**SRRT (Serrate, RNA effector molecule), Chlorocebus sabaeus**

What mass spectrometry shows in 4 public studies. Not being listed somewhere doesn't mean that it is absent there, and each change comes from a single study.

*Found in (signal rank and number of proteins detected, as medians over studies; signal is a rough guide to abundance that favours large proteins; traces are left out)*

- Vero E6 cells (Chlorocebus sabaeus with Severe acute respiratory syndrome coronavirus 2) — rank 320 of 4400 (3 studies, 250 to 700)
- Vero E6 cells — rank 340 of 5100 (2 studies, 340 to 350)
- COS-7 cells — rank 1300 of 7900 (1 study)